# MXRA7 (Uncharacterized protein) in Callithrix jacchus

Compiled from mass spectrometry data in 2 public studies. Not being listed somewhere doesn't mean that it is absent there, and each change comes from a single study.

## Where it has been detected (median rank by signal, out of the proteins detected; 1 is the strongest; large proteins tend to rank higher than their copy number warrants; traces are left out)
- testicular peritubular cells	rank 780 of 2200 (1 study)
- testis	rank 1500 of 2500 (1 study)

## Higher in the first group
- bleomycin (25 µg/ml, 24 h, analysed after 10 days) vs DMSO vehicle [immortalized marmoset testicular peritubular cells (iMKTPC) in culture]: 1.5× (n=4)